## SAP18, Sin3A associated protein 18, Chlorocebus sabaeus

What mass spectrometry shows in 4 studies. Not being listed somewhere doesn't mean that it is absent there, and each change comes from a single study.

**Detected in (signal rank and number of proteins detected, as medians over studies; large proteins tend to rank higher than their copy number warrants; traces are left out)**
* COS-7 cells — rank 530 of 7900 (1 study)
* Vero E6 cells (Chlorocebus sabaeus with Severe acute respiratory syndrome coronavirus 2) — rank 1200 of 4400 (3 studies, 1000 to 2100)
* Vero E6 cells — rank 1700 of 5100 (2 studies, 1100 to 2200)